# O04104, Uricase-2 isozyme 2 in Glycine max

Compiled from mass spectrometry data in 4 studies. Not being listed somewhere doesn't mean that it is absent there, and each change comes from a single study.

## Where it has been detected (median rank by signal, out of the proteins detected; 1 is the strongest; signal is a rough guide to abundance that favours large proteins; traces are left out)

tofu: rank 410 of 1300 (1 study)
leaf: rank 920 of 1900 (1 study)
alternative protein food: rank 2800 of 4300 (1 study)

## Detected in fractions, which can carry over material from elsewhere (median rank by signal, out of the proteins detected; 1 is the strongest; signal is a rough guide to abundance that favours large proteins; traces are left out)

root nodule, mitochondria: rank 640 of 2600 (1 study)